# sspA (Stringent starvation protein A), Pseudomonas aeruginosa

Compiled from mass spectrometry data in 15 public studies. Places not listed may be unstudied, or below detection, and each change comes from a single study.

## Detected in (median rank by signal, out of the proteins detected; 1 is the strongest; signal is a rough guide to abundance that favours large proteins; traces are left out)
- cultured cells (Pseudomonas aeruginosa with Pseudomonas phage WCHPA-P1); rank 780 of 3400 (1 study)
- pellicle biofilm; rank 680 of 1800 (1 study)
- cultured cells (Pseudomonas aeruginosa with Pseudomonas phage phiKZ); rank 1200 of 3000 (2 studies, 830 to 1500)
- cultured cells; rank 1200 of 2800 (12 studies, middle half 780 to 1400)
- intracellular in epithelial cells (Pseudomonas aeruginosa with Homo sapiens); rank 1800 of 4200 (1 study)

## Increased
- oxaborole-resistant mutant 5 vs wild type, in Pseudomonas aeruginosa cultured in LB medium to early stationary phase: 1.5× (n=4)
- nutrient-replete growth vs 48 h nitrogen starvation, in Pseudomonas aeruginosa UCBPP-PA14 cells in MOPS minimal medium: 1.9× (n=4)

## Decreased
- carbenicillin (4 h) vs untreated 4 h control, in Pseudomonas aeruginosa clinical isolate LESB58 grown in cation-adjusted Mueller-Hinton broth: 1.8× (n=4)

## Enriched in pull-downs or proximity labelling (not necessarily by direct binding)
- heme probe IW39 vs DMSO, cells grown in minimal medium, in probe-labelled, biotin-enriched proteins from Pseudomonas aeruginosa PAO1 cells: quantified only in MM probe (n=4)